**pgp-5, P-GlycoProtein related, Caenorhabditis elegans**

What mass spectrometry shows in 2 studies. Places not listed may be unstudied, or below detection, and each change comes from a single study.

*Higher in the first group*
• UV-B (60 mJ/cm2, 6 h) vs mock treatment, in whole L1 larvae of Caenorhabditis elegans (wild type N2): 2.9x (n=5)
• UV-B (60 mJ/cm2, 6 h) vs mock treatment, in whole L1 larvae of Caenorhabditis elegans lin-52(n771) mutants: 4.1x (n=5)
• day 6 vs day 0, wild type, in insoluble protein aggregates from Caenorhabditis elegans: quantified only in wt D6 (n=3)

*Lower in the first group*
• lin-52(n771) mutant vs wild type, both mock-treated, in whole L1 larvae of Caenorhabditis elegans: 1.6x (n=5)